Title: tub6 (Tubulin beta chain) in Hordeum vulgare [A5CFY9]

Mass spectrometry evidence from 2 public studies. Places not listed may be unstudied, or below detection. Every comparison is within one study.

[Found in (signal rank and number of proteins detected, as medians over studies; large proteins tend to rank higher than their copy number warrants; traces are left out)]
root tip; rank 240 of 3900 (1 study)
shoot; rank 320 of 1800 (1 study)
root; rank 380 of 1900 (1 study)

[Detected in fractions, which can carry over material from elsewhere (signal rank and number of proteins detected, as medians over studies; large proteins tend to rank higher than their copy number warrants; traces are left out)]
root tip, chromosome-depleted fraction; rank 100 of 4200 (1 study)
root tip, chromosomes; rank 180 of 3400 (1 study)